Title: Chlamydomonas reinhardtii CHLRE_13g586300v5 (peptidylprolyl isomerase)

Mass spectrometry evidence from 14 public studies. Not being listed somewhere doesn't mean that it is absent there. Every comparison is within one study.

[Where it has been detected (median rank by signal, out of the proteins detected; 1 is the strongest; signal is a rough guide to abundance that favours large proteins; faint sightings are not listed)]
- cultured cells	no. 360 of 2600 (12 studies, middle half 250 to 540)

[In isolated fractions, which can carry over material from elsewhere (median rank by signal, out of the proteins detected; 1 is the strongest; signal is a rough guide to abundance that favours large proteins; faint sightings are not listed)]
- cultured cells, cilia	no. 200 of 820 (1 study)
- cultured cells, thylakoids	no. 510 of 2200 (1 study)